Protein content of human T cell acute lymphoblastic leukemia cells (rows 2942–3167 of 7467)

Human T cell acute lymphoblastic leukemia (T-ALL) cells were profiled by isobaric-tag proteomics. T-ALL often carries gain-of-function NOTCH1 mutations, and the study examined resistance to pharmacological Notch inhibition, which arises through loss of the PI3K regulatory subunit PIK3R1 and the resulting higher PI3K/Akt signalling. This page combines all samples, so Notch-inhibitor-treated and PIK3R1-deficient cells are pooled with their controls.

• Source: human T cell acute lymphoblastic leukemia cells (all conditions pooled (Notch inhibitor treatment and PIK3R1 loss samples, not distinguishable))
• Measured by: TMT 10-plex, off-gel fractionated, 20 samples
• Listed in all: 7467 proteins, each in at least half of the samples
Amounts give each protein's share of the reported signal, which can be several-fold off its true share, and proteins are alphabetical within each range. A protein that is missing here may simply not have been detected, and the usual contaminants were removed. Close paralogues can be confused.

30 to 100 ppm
• AAMDC (Mth938 domain-containing protein)
• ABCB7 (Iron-sulfur clusters transporter ABCB7, mitochondrial)
• ACSF3 (Malonate--CoA ligase ACSF3, mitochondrial)
• ANAPC5 (Anaphase-promoting complex subunit 5)
• ANO6 (Anoctamin-6)
• ARHGEF18 (Rho guanine nucleotide exchange factor 18)
• ARRB2 (Beta-arrestin-2)
• ATF1 (Cyclic AMP-dependent transcription factor ATF-1)
• BMP2K (BMP-2-inducible protein kinase)
• BRPF1 (Peregrin)
• C1orf52 (UPF0690 protein C1orf52)
• C2orf43 (Lipid droplet-associated hydrolase)
• CACTIN (Splicing factor Cactin)
• CD46 (Membrane cofactor protein)
• CDK16 (Cyclin-dependent kinase 16)
• CENPU (Centromere protein U)
• CEP350 (Centrosome-associated protein 350)
• CORO1B (Coronin-1B)
• DBR1 (Lariat debranching enzyme)
• DFFA (DNA fragmentation factor subunit alpha)
• DNAJA3 (DnaJ homolog subfamily A member 3, mitochondrial)
• DSN1 (Kinetochore-associated protein DSN1 homolog)
• EHMT2 (Histone-lysine N-methyltransferase EHMT2)
• EMC3 (ER membrane protein complex subunit 3)
• F5H5P2 (2-oxoisovalerate dehydrogenase subunit alpha)
• FAM118B (Protein FAM118B)
• GADD45GIP1 (Large ribosomal subunit protein mL64)
• GBP4 (Guanylate-binding protein 4)
• GCLC (Glutamate--cysteine ligase catalytic subunit)
• GIMAP2 (GTPase IMAP family member 2)
• GLS (Glutaminase kidney isoform, mitochondrial)
• GNB4 (Guanine nucleotide-binding protein subunit beta-4)
• GOLPH3 (Golgi phosphoprotein 3)
• GTF3C2 (General transcription factor 3C polypeptide 2)
• HEATR3 (HEAT repeat-containing protein 3)
• HMGXB4 (HMG domain-containing protein 4)
• ITCH (E3 ubiquitin-protein ligase)
• JAK1 (Tyrosine-protein kinase)
• KDM5A (Lysine-specific demethylase 5A)
• KRI1 (Protein KRI1 homolog)
• KTI12 (Protein KTI12 homolog)
• LEMD3 (Inner nuclear membrane protein Man1)
• LIMS1 (LIM and senescent cell antigen-like-containing domain protein 1)
• LLGL1 (Lethal(2) giant larvae protein homolog 1)
• LTV1 (Protein LTV1 homolog)
• LUZP1 (Leucine zipper protein 1)
• LYPLA1 (Acyl-protein thioesterase 1)
• MAPK3 (Mitogen-activated protein kinase 3)
• MAPRE2 (Microtubule-associated protein RP/EB family member 2)
• MASTL (Serine/threonine-protein kinase greatwall)
• MFAP4 (Microfibril-associated glycoprotein 4)
• MOB2 (MOB kinase activator 2)
• MRPL53 (Large ribosomal subunit protein mL53)
• MRPL9 (Large ribosomal subunit protein bL9m)
• MRPS12 (Small ribosomal subunit protein uS12m)
• MSTO1 (Protein misato homolog 1)
• MTERF3 (Transcription termination factor 3, mitochondrial)
• MTR (Methionine synthase)
• MYCBP2 (RCR-type E3 ubiquitin transferase)
• MYG1 (MYG1 exonuclease)
• NCSTN (Nicastrin)
• NDE1 (Nuclear distribution protein nudE homolog 1)
• NDUFA7 (NADH dehydrogenase [ubiquinone] 1 alpha subcomplex subunit 7)
• NFATC1 (Nuclear factor of activated T-cells, cytoplasmic 1)
• NFU1 (NFU1 iron-sulfur cluster scaffold homolog, mitochondrial)
• NOTCH1 (Neurogenic locus notch homolog protein 1)
• NRF1 (Nuclear respiratory factor 1)
• NSRP1 (Coiled-coil domain-containing protein 55)
• NUDCD2 (NudC domain-containing protein 2)
• PAIP2 (Polyadenylate-binding protein-interacting protein 2)
• PARP2 (Poly [ADP-ribose] polymerase 2)
• PFDN4 (Prefoldin subunit 4)
• PGLS (6-phosphogluconolactonase)
• PHF20L1 (PHD finger protein 20-like protein 1)
• PHF21A (PHD finger protein 21A)
• PMS2 (Mismatch repair endonuclease PMS2)
• POLA2 (DNA polymerase alpha subunit B)
• PTK2B (Protein-tyrosine kinase 2-beta)
• PTPRD (Receptor-type tyrosine-protein phosphatase delta)
• RBM33 (RNA-binding protein 33)
• RELA (Transcription factor p65)
• RIPOR2 (Rho family-interacting cell polarization regulator 2)
• SASS6 (Spindle assembly abnormal protein 6 homolog)
• SDF4 (45 kDa calcium-binding protein)
• SETMAR (Histone-lysine N-methyltransferase SETMAR)
• SGPL1 (Sphingosine-1-phosphate lyase 1)
• SLBP (Histone RNA hairpin-binding protein)
• SLC1A4 (Neutral amino acid transporter A)
• SLC1A5 (Neutral amino acid transporter B(0))
• SLU7 (Pre-mRNA-splicing factor SLU7)
• SLX9 (Ribosome biogenesis protein SLX9 homolog)
• SMYD2 (N-lysine methyltransferase SMYD2)
• SPAG7 (Sperm-associated antigen 7)
• SPN (Leukosialin)
• STAG1 (Cohesin subunit SA-1)
• STX10 (Syntaxin-10)
• STX18 (Syntaxin-18)
• SVIL (Supervillin)
• TBC1D10B (TBC1 domain family member 10B)
• TCF3 (Transcription factor E2-alpha)
• THOC6 (THO complex subunit 6)
• TJP2 (Tight junction protein 2)
• TMED4 (Transmembrane emp24 domain-containing protein 4)
• TMEM209 (Transmembrane protein 209)
• TMEM214 (Transmembrane protein 214)
• TNKS1BP1 (182 kDa tankyrase-1-binding protein)
• TNRC18 (Trinucleotide repeat-containing gene 18 protein)
• TNRC6B (Trinucleotide repeat-containing gene 6B protein)
• TRAPPC11 (Trafficking protein particle complex subunit 11)
• TRAPPC6B (Trafficking protein particle complex subunit 6B)
• TRMT1 (tRNA (guanine(26)-N(2))-dimethyltransferase)
• TRMT5 (tRNA (guanine(37)-N(1))-methyltransferase)
• TSR2 (Pre-rRNA-processing protein TSR2 homolog)
• UBE2D3 (Ubiquitin-conjugating enzyme E2 D3)
• UBE2T (Ubiquitin-conjugating enzyme E2 T)
• UBE3A (Ubiquitin-protein ligase E3A)
• UBR7 (Putative E3 ubiquitin-protein ligase UBR7)
• UNC13D (Protein unc-13 homolog D)
• USP28 (Ubiquitin carboxyl-terminal hydrolase 28)
• VPS26B (Vacuolar protein sorting-associated protein 26B)
• VPS45 (Vacuolar protein sorting-associated protein 45)
• VRK3 (Serine/threonine-protein kinase VRK3)
• WDR46 (WD repeat-containing protein 46)
• WDR74 (WD repeat-containing protein 74)
• YBX2 (Y-box-binding protein 2)
• YBX3 (Y-box-binding protein 3)
• ZNF507 (ZNF507 protein)
• ZNF813 (Zinc finger protein 813)
• ZNRD2 (Protein ZNRD2)

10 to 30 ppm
• AFF4 (AF4/FMR2 family member 4)
• AIDA (Axin interactor, dorsalization-associated protein)
• ALDH16A1 (Aldehyde dehydrogenase family 16 member A1)
• ASPM (Abnormal spindle-like microcephaly-associated protein)
• ATP6V1H (V-type proton ATPase subunit H)
• BAG3 (BAG family molecular chaperone regulator 3)
• BRCC3 (Lys-63-specific deubiquitinase BRCC36)
• BRIP1 (Fanconi anemia group J protein)
• BRMS1 (Breast cancer metastasis suppressor 1, isoform CRA_c)
• CDC16 (Cell division cycle protein 16 homolog)
• CDK13 (Cyclin-dependent kinase 13)
• CHEK2 (Serine/threonine-protein kinase Chk2)
• CIAO1 (Probable cytosolic iron-sulfur protein assembly protein CIAO1)
• CNOT2 (CCR4-NOT transcription complex subunit 2)
• CNOT9 (CCR4-NOT transcription complex subunit 9)
• COG5 (Conserved oligomeric Golgi complex subunit 5)
• CRTAP (Cartilage-associated protein)
• DPH5 (Diphthine methyl ester synthase)
• DRAP1 (Dr1-associated corepressor)
• EAPP (E2F-associated phosphoprotein)
• EIF2B5 (Translation initiation factor eIF2B subunit epsilon)
• EME1 (Structure-specific endonuclease subunit EME1)
• FAM111B (Serine protease FAM111B)
• FAM162A (Protein FAM162A)
• FDX1 (Adrenodoxin, mitochondrial)
• FNBP4 (Formin-binding protein 4)
• FRA10AC1 (Protein FRA10AC1)
• FSAF1 (40S small subunit processome assembly factor 1)
• GPHN (Gephyrin)
• GSK3A (Glycogen synthase kinase-3 alpha)
• HTT (Huntingtin)
• INTS1 (Integrator complex subunit 1)
• INTS11 (Integrator complex subunit 11)
• ITGA5 (Integrin alpha-5)
• JMJD1C (Probable JmjC domain-containing histone demethylation protein 2C)
• JUND (Transcription factor JunD)
• LAMTOR1 (Ragulator complex protein LAMTOR1)
• LCOR (Ligand-dependent corepressor)
• LIN7C (Protein lin-7 homolog C)
• LLPH (Protein LLP homolog)
• MAIP1 (m-AAA protease-interacting protein 1, mitochondrial)
• MAP3K4 (Mitogen-activated protein kinase kinase kinase 4)
• MBOAT7 (Membrane-bound acylglycerophosphatidylinositol O-acyltransferase MBOAT7)
• MED10 (Mediator of RNA polymerase II transcription subunit 10)
• MED15 (Mediator of RNA polymerase II transcription subunit 15)
• MOB3A (MOB kinase activator 3A)
• MRPL37 (Large ribosomal subunit protein mL37)
• MRPL47 (Large ribosomal subunit protein uL29m)
• NAPRT (Nicotinate phosphoribosyltransferase)
• NBEAL2 (Neurobeachin-like protein 2)
• NDUFS7 (Complex I-20kD)
• NF2 (Merlin)
• NME7 (Nucleoside diphosphate kinase homolog 7)
• OS9 (Protein OS-9)
• PAK1 (Serine/threonine-protein kinase PAK 1)
• PDXK (Pyridoxal kinase)
• PHF10 (PHD finger protein 10)
• PIK3CD (Phosphatidylinositol 4,5-bisphosphate 3-kinase catalytic subunit delta isoform)
• PINX1 (PIN2/TERF1-interacting telomerase inhibitor 1)
• PLEKHA2 (Pleckstrin homology domain-containing family A member 2)
• PLEKHF2 (Pleckstrin homology domain-containing family F member 2)
• PNMA2 (Paraneoplastic antigen Ma2)
• POGK (Pogo transposable element with KRAB domain)
• POTEJ (POTE ankyrin domain family member J)
• PPM1B (Protein phosphatase 1B)
• PPP6R1 (Serine/threonine-protein phosphatase 6 regulatory subunit 1)
• PRCP (Lysosomal Pro-X carboxypeptidase)
• PRPF39 (Pre-mRNA-processing factor 39)
• RAB13 (Ras-related protein Rab-13)
• RAB35 (Ras-related protein Rab-35)
• RABGGTB (Geranylgeranyl transferase type-2 subunit beta)
• RALGAPB (Ral GTPase-activating protein subunit beta)
• REPIN1 (DNA-binding protein REPIN1)
• RPS6KA1 (Ribosomal protein S6 kinase alpha-1)
• SCAMP1 (Secretory carrier-associated membrane protein 1)
• SCARB2 (Lysosome membrane protein 2)
• SHFL (Shiftless antiviral inhibitor of ribosomal frameshifting protein)
• SLC25A13 (Electrogenic aspartate/glutamate antiporter SLC25A13, mitochondrial)
• SPC25 (Kinetochore protein Spc25)
• SPTY2D1 (Protein SPT2 homolog)
• TAF6L (TAF6-like RNA polymerase II p300/CBP-associated factor-associated factor 65 kDa subunit 6L)
• TAP2 (Antigen peptide transporter 2)
• TBC1D2B (TBC1 domain family member 2B)
• TIMM10 (Mitochondrial import inner membrane translocase subunit Tim10)
• TM9SF4 (Transmembrane 9 superfamily member)
• TMA16 (Translation machinery-associated protein 16)
• TOE1 (Target of EGR1 protein 1)
• TTC13 (Tetratricopeptide repeat protein 13)
• UBE2Q1 (Ubiquitin-conjugating enzyme E2 Q1)
• UBL4A (Ubiquitin-like protein 4A)
• USF2 (Upstream stimulatory factor 2)
• USP22 (Ubiquitin carboxyl-terminal hydrolase 22)
• WAC (WW domain-containing adapter protein with coiled-coil)
• WASHC5 (WASH complex subunit 5)
• WDR26 (WD repeat-containing protein 26)
• ZBTB11 (Zinc finger and BTB domain-containing protein 11)
• ZEB1 (Zinc finger E-box-binding homeobox 1)